Title: Protein abundance in human pancreatic ductal adenocarcinoma tumor tissue [1-272 of 7626]

Surgically resected pancreatic ductal adenocarcinoma tissue was snap-frozen, ground to a powder and split. One portion stayed frozen while the other was soaked in RNAlater, a salt-based solution that denatures RNases to protect RNA, for a day at 4 °C. Both portions from each patient are combined here to describe the tumor tissue as a whole.

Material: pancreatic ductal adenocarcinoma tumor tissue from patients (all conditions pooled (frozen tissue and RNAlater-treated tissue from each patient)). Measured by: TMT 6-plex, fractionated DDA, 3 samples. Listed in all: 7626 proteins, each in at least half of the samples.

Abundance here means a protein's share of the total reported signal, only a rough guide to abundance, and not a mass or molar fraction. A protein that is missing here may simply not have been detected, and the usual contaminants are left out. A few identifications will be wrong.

ACTG1 – Actin, cytoplasmic 2 | 19000 ppm
MYH9 – Myosin-9 | 12000 ppm
VIM – Vimentin | 12000 ppm
FLNA – Filamin-A | 9200 ppm
HBB – Hemoglobin subunit beta | 7400 ppm
COL6A3 – Collagen alpha-3(VI) chain | 7200 ppm
PLEC – Plectin | 6900 ppm
AHNAK – Neuroblast differentiation-associated protein AHNAK | 6800 ppm
FN1 – Fibronectin | 6600 ppm
IGHG1 – Immunoglobulin heavy constant gamma 1 | 6400 ppm
FBN1 – Fibrillin-1 | 6300 ppm
COL1A1 – Collagen alpha-1(I) chain | 6000 ppm
H4C1 – Histone H4 | 5600 ppm
H2BC4/H2BC12/H2BC12L/… – Histone H2B type 1-C/E/F/G/I | 5400 ppm
HBA1 – Hemoglobin subunit alpha | 5300 ppm
COL12A1 – Collagen alpha-1(XII) chain | 5000 ppm
COL14A1 – Collagen alpha-1(XIV) chain | 4600 ppm
POSTN – Periostin | 4400 ppm
ANXA2/ANXA2P2 – Annexin A2 | 4200 ppm
HSP90B1 – Endoplasmin | 4200 ppm
GAPDH – Glyceraldehyde-3-phosphate dehydrogenase | 4100 ppm
H1-4 – Histone H1.4 | 4100 ppm
HSPA8 – Heat shock cognate 71 kDa protein | 4100 ppm
LGALS1 – Galectin-1 | 3800 ppm
PKM – Pyruvate kinase PKM | 3800 ppm
TUBA1C – Tubulin alpha-1C chain | 3800 ppm
IGKC – Immunoglobulin kappa constant | 3800 ppm
IGHG2 – Immunoglobulin heavy constant gamma 2 | 3800 ppm
TLN1 – Talin-1 | 3600 ppm
ENO1 – Alpha-enolase | 3500 ppm
ACTN4 – Alpha-actinin-4 | 3500 ppm
SERPINA1 – Alpha-1-antitrypsin | 3500 ppm
SPTAN1 – Spectrin alpha chain, non-erythrocytic 1 | 3500 ppm
EEF1A1/EEF1A1P5 – Elongation factor 1-alpha 1 | 3400 ppm
LMNA – Prelamin-A/C | 3400 ppm
VCL – Vinculin | 3200 ppm
LUM – Lumican | 3200 ppm
TAGLN – Transgelin | 3100 ppm
TF – Serotransferrin | 3000 ppm
ANXA5 – Annexin A5 | 3000 ppm
FLNB – Filamin-B | 3000 ppm
COL4A2 – Collagen alpha-2(IV) chain | 3000 ppm
DYNC1H1 – Cytoplasmic dynein 1 heavy chain 1 | 2900 ppm
CLTC – Clathrin heavy chain 1 | 2900 ppm
P4HB – Protein disulfide-isomerase | 2900 ppm
EEF2 – Elongation factor 2 | 2900 ppm
FGG – Fibrinogen gamma chain | 2900 ppm
GSN – Gelsolin | 2800 ppm
SPTBN1 – Spectrin beta chain, non-erythrocytic 1 | 2800 ppm
CALR – Calreticulin | 2800 ppm
CTSD – Cathepsin D | 2800 ppm
CTRB2 – Chymotrypsinogen B2 | 2700 ppm
TGM2 – Protein-glutamine gamma-glutamyltransferase 2 | 2700 ppm
IGHA1 – Immunoglobulin heavy constant alpha 1 | 2700 ppm
PPIA – Peptidyl-prolyl cis-trans isomerase A | 2600 ppm
DCN – Decorin | 2600 ppm
FGB – Fibrinogen beta chain | 2600 ppm
C3 – Complement C3 | 2600 ppm
RRBP1 – Ribosome-binding protein 1 | 2500 ppm
ACTN1 – Alpha-actinin-1 | 2500 ppm
PNLIP – Pancreatic triacylglycerol lipase | 2500 ppm
BGN – Biglycan | 2500 ppm
IQGAP1 – Ras GTPase-activating-like protein IQGAP1 | 2500 ppm
COL6A1 – Collagen alpha-1(VI) chain | 2500 ppm
HSPA5 – Endoplasmic reticulum chaperone BiP | 2400 ppm
HSPG2 – Basement membrane-specific heparan sulfate proteoglycan core protein | 2400 ppm
KRT18 – Keratin, type I cytoskeletal 18 | 2300 ppm
CEL – Bile salt-activated lipase | 2300 ppm
PGK1 – Phosphoglycerate kinase 1 | 2200 ppm
COL1A2 – Collagen alpha-2(I) chain | 2200 ppm
VCAN – Versican core protein | 2200 ppm
CPA1 – Carboxypeptidase A1 | 2200 ppm
TAGLN2 – Transgelin-2 | 2100 ppm
HSP90AB1 – Heat shock protein HSP 90-beta | 2100 ppm
FGA – Fibrinogen alpha chain | 2100 ppm
ANXA6 – Annexin A6 | 2100 ppm
ACTC1/ACTA1 – Actin, alpha cardiac muscle 1 | 2100 ppm
PRELP – Prolargin | 2100 ppm
PDIA3 – Protein disulfide-isomerase A3 | 2000 ppm
PDIA4 – Protein disulfide-isomerase A4 | 2000 ppm
GCG – Pro-glucagon | 2000 ppm
MYOF – Myoferlin | 2000 ppm
HSPA1B/HSPA1A – Heat shock 70 kDa protein 1B | 2000 ppm
AMY2A – Pancreatic alpha-amylase | 1900 ppm
ATP5F1B – ATP synthase F(1) complex subunit beta, mitochondrial | 1800 ppm
YWHAZ – 14-3-3 protein zeta/delta | 1800 ppm
MYL12A – Myosin regulatory light chain 12A | 1800 ppm
ANXA1 – Annexin A1 | 1800 ppm
LCP1 – Plastin-2 | 1700 ppm
GATM – Glycine amidinotransferase, mitochondrial | 1700 ppm
TPM1 – Tropomyosin alpha-1 chain | 1700 ppm
APOA1 – Apolipoprotein A-I | 1700 ppm
S100A11 – Protein S100-A11 | 1700 ppm
YWHAE – 14-3-3 protein epsilon | 1700 ppm
COL3A1 – Collagen alpha-1(III) chain | 1700 ppm
CALD1 – Caldesmon | 1700 ppm
TKT – Transketolase | 1700 ppm
PRSS2 – Trypsin-2 | 1600 ppm
MSN – Moesin | 1600 ppm
A2M – Alpha-2-macroglobulin | 1600 ppm
MYH11 – Myosin-11 | 1600 ppm
PRKDC – DNA-dependent protein kinase catalytic subunit | 1600 ppm
CANX – Calnexin | 1500 ppm
MYH10 – Myosin-10 | 1500 ppm
PSAP – Prosaposin | 1400 ppm
COL6A2 – Collagen alpha-2(VI) chain | 1400 ppm
THBS1 – Thrombospondin-1 | 1400 ppm
HSP90AA1 – Heat shock protein HSP 90-alpha | 1400 ppm
GSTP1 – Glutathione S-transferase P | 1400 ppm
ATP5F1A – ATP synthase F(1) complex subunit alpha, mitochondrial | 1400 ppm
ANXA4 – Annexin A4 | 1400 ppm
PFN1 – Profilin-1 | 1400 ppm
LAMC1 – Laminin subunit gamma-1 | 1400 ppm
HMGB1/HMGB1P1 – High mobility group protein B1 | 1400 ppm
TUBB2A – Tubulin beta-2A chain | 1400 ppm
NCL – Nucleolin | 1400 ppm
RPS27A/UBB/UBC – Ubiquitin-ribosomal protein eS31 fusion protein | 1400 ppm
H2BC21/H2BC11/H2BC17/… – Histone H2B type 2-E | 1400 ppm
CPB1 – Carboxypeptidase B | 1300 ppm
CFL1 – Cofilin-1 | 1300 ppm
SERPINH1 – Serpin H1 | 1300 ppm
VDAC1 – Non-selective voltage-gated ion channel VDAC1 | 1300 ppm
IGLC3/IGLC2 – Immunoglobulin lambda constant 3 | 1300 ppm
LDHA – L-lactate dehydrogenase A chain | 1300 ppm
ALDH1A1 – Aldehyde dehydrogenase 1A1 | 1300 ppm
LTF – Lactotransferrin | 1300 ppm
HADHA – Trifunctional enzyme subunit alpha, mitochondrial | 1300 ppm
MVP – Major vault protein | 1300 ppm
S100A10 – Protein S100-A10 | 1300 ppm
PRDX1 – Peroxiredoxin-1 | 1200 ppm
MDH2 – Malate dehydrogenase, mitochondrial | 1200 ppm
NME2 – Nucleoside diphosphate kinase B | 1200 ppm
S100A9 – Protein S100-A9 | 1200 ppm
LAMB1 – Laminin subunit beta-1 | 1200 ppm
APOB – Apolipoprotein B-100 | 1200 ppm
VCP – Transitional endoplasmic reticulum ATPase | 1200 ppm
TPI1 – Triosephosphate isomerase | 1200 ppm
IGLL5/IGLC1 – Immunoglobulin lambda-like polypeptide 5 | 1200 ppm
CNN3 – Calponin-3 | 1200 ppm
DPYSL3 – Dihydropyrimidinase-related protein 3 | 1200 ppm
HSPD1 – 60 kDa heat shock protein, mitochondrial | 1200 ppm
CFH – Complement factor H | 1200 ppm
C4B – Complement C4-B | 1200 ppm
HNRNPA2B1 – Heterogeneous nuclear ribonucleoproteins A2/B1 | 1100 ppm
SOD2 – Superoxide dismutase [Mn], mitochondrial | 1100 ppm
CALM3/CALM2/CALM1 – Calmodulin-3 | 1100 ppm
UBA1 – Ubiquitin-like modifier-activating enzyme 1 | 1100 ppm
CELA3A – Chymotrypsin-like elastase family member 3A | 1100 ppm
OLFM4 – Olfactomedin-4 | 1100 ppm
TUBB – Tubulin beta chain | 1100 ppm
LAMA2 – Laminin subunit alpha-2 | 1000 ppm
RPLP0/RPLP0P6 – Large ribosomal subunit protein uL10 | 1000 ppm
HNRNPU – Heterogeneous nuclear ribonucleoprotein U | 1000 ppm
HSPB1 – Heat shock protein beta-1 | 1000 ppm
LMNB1 – Lamin-B1 | 1000 ppm
XRCC6 – X-ray repair cross-complementing protein 6 | 1000 ppm
CSRP1 – Cysteine and glycine-rich protein 1 | 1000 ppm
DSP – Desmoplakin | 1000 ppm
ALDOA – Fructose-bisphosphate aldolase A | 1000 ppm
THBS2 – Thrombospondin-2 | 1000 ppm
SLC25A6 – ADP/ATP translocase 3 | 990 ppm
CAP1 – Adenylyl cyclase-associated protein 1 | 990 ppm
EEF1G – Elongation factor 1-gamma | 980 ppm
HNRNPM – Heterogeneous nuclear ribonucleoprotein M | 980 ppm
RPS3 – Small ribosomal subunit protein uS3 | 980 ppm
TGFBI – Transforming growth factor-beta-induced protein ig-h3 | 980 ppm
MYL6 – Myosin light polypeptide 6 | 970 ppm
RPN1 – Dolichyl-diphosphooligosaccharide--protein glycosyltransferase subunit 1 | 970 ppm
EEF1B2 – Elongation factor 1-beta | 970 ppm
ITGB1 – Integrin beta-1 | 960 ppm
CAND1 – Cullin-associated NEDD8-dissociated protein 1 | 950 ppm
SND1 – Staphylococcal nuclease domain-containing protein 1 | 950 ppm
OGN – Mimecan | 950 ppm
FBLN1 – Fibulin-1 | 950 ppm
KTN1 – Kinectin | 940 ppm
ASPN – Asporin | 930 ppm
ITIH1 – Inter-alpha-trypsin inhibitor heavy chain H1 | 920 ppm
LRP1 – Prolow-density lipoprotein receptor-related protein 1 | 910 ppm
RPL4 – Large ribosomal subunit protein uL4 | 900 ppm
PDIA2 – Protein disulfide-isomerase A2 | 900 ppm
ARPC2 – Actin-related protein 2/3 complex subunit 2 | 900 ppm
TUBB6 – Tubulin beta-6 chain | 900 ppm
REG1A – Lithostathine-1-alpha | 890 ppm
COPA – Coatomer subunit alpha | 890 ppm
WDR1 – WD repeat-containing protein 1 | 890 ppm
MFAP4 – Microfibril-associated glycoprotein 4 | 890 ppm
SERPINB1 – Leukocyte elastase inhibitor | 880 ppm
TXNDC5 – Thioredoxin domain-containing protein 5 | 880 ppm
DPYSL2 – Dihydropyrimidinase-related protein 2 | 870 ppm
GDI2 – Rab GDP dissociation inhibitor beta | 870 ppm
CTNNA1 – Catenin alpha-1 | 870 ppm
CNN2 – Calponin-2 | 860 ppm
RPS2 – Small ribosomal subunit protein uS5 | 850 ppm
HDLBP – Vigilin | 850 ppm
RPS4X – Small ribosomal subunit protein eS4, X isoform | 840 ppm
ACTR3 – Actin-related protein 3 | 830 ppm
UTRN – Utrophin | 830 ppm
MAP4 – Microtubule-associated protein 4 | 820 ppm
GPI – Glucose-6-phosphate isomerase | 820 ppm
S100A8 – Protein S100-A8 | 820 ppm
HNRNPK – Heterogeneous nuclear ribonucleoprotein K | 820 ppm
MYO1C – Unconventional myosin-Ic | 810 ppm
ATP1A1 – Sodium/potassium-transporting ATPase subunit alpha-1 | 800 ppm
HPX – Hemopexin | 800 ppm
AP2B1 – AP-2 complex subunit beta | 790 ppm
PEBP1 – Phosphatidylethanolamine-binding protein 1 | 790 ppm
PLS3 – Plastin-3 | 790 ppm
HSPA9 – Stress-70 protein, mitochondrial | 780 ppm
MYO1D – Unconventional myosin-Id | 780 ppm
LAP3 – Cytosol aminopeptidase | 780 ppm
CKAP4 – Cytoskeleton-associated protein 4 | 780 ppm
CNDP2 – Cytosolic non-specific dipeptidase | 780 ppm
RPL7A – Large ribosomal subunit protein eL8 | 780 ppm
H2AC18/H2AC20/H2AC1 – Histone H2A type 2-A | 780 ppm
XRCC5 – X-ray repair cross-complementing protein 5 | 780 ppm
ACO2 – Aconitate hydratase, mitochondrial | 780 ppm
CAPN2 – Calpain-2 catalytic subunit | 780 ppm
NPM1 – Nucleophosmin | 770 ppm
IGHG4 – Immunoglobulin heavy constant gamma 4 | 770 ppm
LDHB – L-lactate dehydrogenase B chain | 760 ppm
PPA1 – Inorganic pyrophosphatase | 750 ppm
CAPN1 – Calpain-1 catalytic subunit | 740 ppm
RNH1 – Ribonuclease inhibitor | 740 ppm
HYOU1 – Hypoxia up-regulated protein 1 | 740 ppm
HNRNPR – Heterogeneous nuclear ribonucleoprotein R | 740 ppm
AGR2 – Anterior gradient protein 2 homolog | 740 ppm
GANAB – Neutral alpha-glucosidase AB | 740 ppm
TUFM – Elongation factor Tu, mitochondrial | 730 ppm
CFB – Complement factor B | 730 ppm
LAMA4 – Laminin subunit alpha-4 | 730 ppm
TPM4 – Tropomyosin alpha-4 chain | 730 ppm
GNAI2 – Guanine nucleotide-binding protein G(i) subunit alpha-2 | 730 ppm
IDH2 – Isocitrate dehydrogenase [NADP], mitochondrial | 730 ppm
RPN2 – Dolichyl-diphosphooligosaccharide--protein glycosyltransferase subunit 2 | 720 ppm
MPO – Myeloperoxidase | 720 ppm
ITIH2 – Inter-alpha-trypsin inhibitor heavy chain H2 | 720 ppm
SAMHD1 – Deoxynucleoside triphosphate triphosphohydrolase SAMHD1 | 720 ppm
ARF1 – ADP-ribosylation factor 1 | 710 ppm
GC – Vitamin D-binding protein | 710 ppm
RAB1B/RAB1C – Ras-related protein Rab-1B | 710 ppm
NUMA1 – Nuclear mitotic apparatus protein 1 | 710 ppm
CAPG – Macrophage-capping protein | 710 ppm
HP – Haptoglobin | 700 ppm
F13A1 – Coagulation factor XIII A chain | 700 ppm
PGD – 6-phosphogluconate dehydrogenase, decarboxylating | 700 ppm
RPS3A – Small ribosomal subunit protein eS1 | 700 ppm
TNC – Tenascin | 700 ppm
ALDH2 – Aldehyde dehydrogenase, mitochondrial | 690 ppm
CCT3 – T-complex protein 1 subunit gamma | 690 ppm
EPRS1 – Bifunctional glutamate/proline--tRNA ligase | 690 ppm
IQGAP2 – Ras GTPase-activating-like protein IQGAP2 | 690 ppm
HSPA4 – Heat shock 70 kDa protein 4 | 690 ppm
TUBB3 – Tubulin beta-3 chain | 690 ppm
ASAH1 – Acid ceramidase | 690 ppm
PRDX6 – Peroxiredoxin-6 | 680 ppm
RPL7 – Large ribosomal subunit protein uL30 | 680 ppm
IGHM – Immunoglobulin heavy constant mu | 680 ppm
SFPQ – Splicing factor, proline- and glutamine-rich | 680 ppm
ATP2A2 – Sarcoplasmic/endoplasmic reticulum calcium ATPase 2 | 680 ppm
PRDX5 – Peroxiredoxin-5, mitochondrial | 680 ppm
PDIA6 – Protein disulfide-isomerase A6 | 670 ppm
CPA2 – Carboxypeptidase A2 | 670 ppm
AP2A1 – AP-2 complex subunit alpha-1 | 660 ppm
H3C15/H3-4/H3-5 – Histone H3.2 | 660 ppm
CCT8 – T-complex protein 1 subunit theta | 650 ppm
CLPS – Colipase | 650 ppm
EEA1 – Early endosome antigen 1 | 640 ppm
MDH1 – Malate dehydrogenase, cytoplasmic | 640 ppm
SEPTIN11 – Septin-11 | 640 ppm
PALLD – Palladin | 630 ppm
HK1 – Hexokinase-1 | 630 ppm
PCBP1 – Poly(rC)-binding protein 1 | 630 ppm

The most abundant proteins are dominated by extracellular matrix and stromal components such as collagens I, IV, VI, XII and XIV, fibronectin, fibrillin-1, periostin, lumican and vimentin, consistent with the dense desmoplastic stroma typical of this cancer. Hemoglobin, immunoglobulins, transferrin, fibrinogen and alpha-1-antitrypsin rank high and reflect blood and plasma retained in the tissue despite saline washing. Values are each protein's share of the total protein signal, not absolute amounts.